Bacillus subtilis cotA Laccase [P07788]

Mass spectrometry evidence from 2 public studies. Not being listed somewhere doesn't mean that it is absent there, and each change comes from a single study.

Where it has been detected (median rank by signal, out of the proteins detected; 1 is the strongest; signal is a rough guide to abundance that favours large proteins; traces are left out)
spores  #7 of 1300 (1 study)

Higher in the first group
20 h vs 8 h of biofilm growth — pellicle biofilm of Bacillus subtilis NCIB 3610 — 4.5-fold (n=3)
32 h vs 8 h of biofilm growth — pellicle biofilm of Bacillus subtilis NCIB 3610 — 6.1-fold (n=3)